== Bos taurus SRRM1 (Serine and arginine repetitive matrix 1) ==

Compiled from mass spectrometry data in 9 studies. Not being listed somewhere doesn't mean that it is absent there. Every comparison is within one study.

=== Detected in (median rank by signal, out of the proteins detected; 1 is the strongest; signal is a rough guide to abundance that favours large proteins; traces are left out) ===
* peripheral blood lymphocytes [rank 570 of 1900 (1 study)]
* myoblasts [rank 1200 of 4800 (1 study)]
* MDBK cells (Bos taurus with Caprine alphaherpesvirus 1) [rank 1200 of 3100 (1 study)]
* MDBK cells [rank 1200 of 3100 (1 study)]
* blastocyst [rank 1100 of 2200 (2 studies, 830 to 1300)]
* granulosa cells [rank 1700 of 4100 (1 study)]
* testis [rank 1900 of 4400 (1 study)]
* anterior pituitary [rank 1900 of 3800 (1 study)]
* cumulus cells [rank 1400 of 2100 (1 study)]